Clostridioides difficile smc (Chromosome partition protein Smc)

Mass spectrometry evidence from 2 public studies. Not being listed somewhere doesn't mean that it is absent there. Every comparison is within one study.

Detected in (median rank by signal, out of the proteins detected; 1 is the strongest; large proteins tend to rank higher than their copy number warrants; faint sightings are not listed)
cultured cells  rank 860 of 1900 (1 study)
spores  rank 710 of 1100 (1 study)
cultured cells (Clostridioides difficile with Agathobacter rectalis)  rank 970 of 1700 (1 study)